sara2 – SAR1 homolog B (S. cerevisiae), Danio rerio

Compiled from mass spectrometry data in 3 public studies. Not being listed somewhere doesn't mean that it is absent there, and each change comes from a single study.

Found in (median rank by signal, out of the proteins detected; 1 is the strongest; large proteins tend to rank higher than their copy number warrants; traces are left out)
- embryo [no. 1800 of 7700 (1 study)]
- ventricle [no. 1500 of 5000 (1 study)]
- atrium [no. 1600 of 5300 (1 study)]
- larva [no. 3400 of 6000 (1 study)]